Aminoadipate-semialdehyde synthase L homeolog isoform X1 (aass.L), Xenopus laevis [A0A8J1MH27]

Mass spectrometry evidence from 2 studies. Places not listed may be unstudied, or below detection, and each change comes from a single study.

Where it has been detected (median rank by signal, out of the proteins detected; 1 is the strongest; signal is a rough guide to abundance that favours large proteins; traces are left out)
oocytes: rank 1100 of 5100 (1 study)

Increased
dexamethasone (48 h) vs not induced [Xenopus laevis A6-MCI kidney epithelial cells (inducible Multicilin)]: 2× (n=3)
dexamethasone (72 h) vs not induced [Xenopus laevis A6-MCI kidney epithelial cells (inducible Multicilin)]: 2.3× (n=3)